XP_001927840 (carbonic anhydrase 2) in Sus scrofa

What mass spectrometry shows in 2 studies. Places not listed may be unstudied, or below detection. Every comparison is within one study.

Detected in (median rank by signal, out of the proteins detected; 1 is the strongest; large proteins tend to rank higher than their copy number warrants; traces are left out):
- liver — no. 470 of 1500 (1 study)
- adenohypophysis — no. 890 of 2600 (1 study)

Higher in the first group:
- GHR knockout vs wild type, in adenohypophysis of 6-month-old pigs: 1.8x (n=4)